# Large ribosomal subunit protein bL17 (rplQ) in Klebsiella pneumoniae

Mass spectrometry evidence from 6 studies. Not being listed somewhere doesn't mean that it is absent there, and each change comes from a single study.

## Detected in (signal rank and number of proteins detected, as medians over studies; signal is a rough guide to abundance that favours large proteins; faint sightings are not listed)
cultured cells; no. 76 of 1700 (5 studies, 43 to 660)
macrophages (Mus musculus with Klebsiella pneumoniae); no. 3400 of 6400 (1 study)

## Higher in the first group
lyophilized vs flash-frozen cell pellets before bead-beating [cultured Klebsiella pneumoniae multi-drug resistant clinical isolate KC32 cells grown in LB broth]: 4.1-fold (n=5)
lyophilized vs flash-frozen cell pellets before bead-beating [cultured Klebsiella pneumoniae multi-drug resistant clinical isolate KC89 cells grown in LB broth]: 3-fold (n=3)